PI O-18:0_20:4

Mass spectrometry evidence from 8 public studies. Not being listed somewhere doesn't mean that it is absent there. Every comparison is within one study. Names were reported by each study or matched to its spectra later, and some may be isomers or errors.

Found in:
* basal ganglia (Mus musculus) | 2 studies
* cerebellum (Mus musculus) | 2 studies
* cerebral cortex (Mus musculus) | 2 studies
* hippocampus (Mus musculus) | 2 studies
* hypothalamus (Mus musculus) | 2 studies
* medulla (Mus musculus) | 2 studies
* midbrain (Mus musculus) | 2 studies
* olfactory bulb (Mus musculus) | 2 studies
* pons (Mus musculus) | 2 studies
* thalamus (Mus musculus) | 2 studies
* whole body (Haemonchus contortus) | 1 study
* HEK293 cells (Homo sapiens) | 1 study
* A549 cells (Homo sapiens) | 1 study
* A549 cells (Homo sapiens with Rickettsia parkeri) | 1 study
* adrenal gland (Mus musculus) | 1 study
* kidney (Mus musculus) | 1 study
* small intestine (Mus musculus) | 1 study
* lung airways (Mus musculus) | 1 study
* CD8+ T cells (Mus musculus) | 1 study
* bone marrow-derived macrophages (Mus musculus) | 1 study

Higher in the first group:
* house dust mite sensitization vs saline, filtered air, in microdissected lung airways of adult male BALB/c mice: 1.8x (n=8)

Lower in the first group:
* LPS plus IFNγ vs untreated, in bone marrow-derived macrophages from mice: 7.3x (n=4)
* 16 weeks vs 3 weeks old, in cerebellum of male and female C57BL/6NCrl mice: 1.9x (n=16)
* Fads2 knockout vs wild type, in small intestine of 8-10 week old male C57BL/6J mice: 5.4x (n=3)

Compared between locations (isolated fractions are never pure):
* cerebellum vs cerebral cortex, both 16 weeks old, in Mus musculus: 1.9x lower (n=16)